## APZ42_021038 (Cysteine and glycine-rich protein), Daphnia magna

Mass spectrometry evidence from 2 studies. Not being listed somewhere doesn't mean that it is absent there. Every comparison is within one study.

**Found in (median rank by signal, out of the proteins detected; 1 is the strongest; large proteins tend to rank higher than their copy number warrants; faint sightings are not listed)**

* whole body: #360 of 4400 (1 study)
* gut: #470 of 5000 (1 study)
* whole organism: #1200 of 2300 (1 study)